**Sus scrofa chromosome 1 open reading frame 123 (C1orf123)**

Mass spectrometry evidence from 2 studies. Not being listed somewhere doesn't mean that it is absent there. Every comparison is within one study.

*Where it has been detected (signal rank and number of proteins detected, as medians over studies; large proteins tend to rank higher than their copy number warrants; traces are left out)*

left ventricle; no. 880 of 5000 (1 study)
right ventricle; no. 890 of 5000 (1 study)
left atrium; no. 1000 of 5200 (1 study)
right atrium; no. 1100 of 5200 (1 study)
peripheral blood mononuclear cells; no. 1500 of 2800 (1 study)